# 11-Methyllauric acid

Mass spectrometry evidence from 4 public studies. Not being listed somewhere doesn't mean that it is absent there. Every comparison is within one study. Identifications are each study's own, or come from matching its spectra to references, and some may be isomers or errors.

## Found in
- head (Drosophila melanogaster) [1 study]
- cultured cells (Fusobacterium nucleatum) [1 study]
- feces (Mus musculus) [1 study]
- stool culture (microbial community) [1 study]

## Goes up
- 48 h vs 6 h of growth in Mega medium [anaerobic liquid cultures of Fusobacterium nucleatum (cells and medium)]: 8.3× (n=3)
- specific-pathogen-free microbiota vs germ-free [feces of adult C57BL/6 mice]: 1.6× (n=6)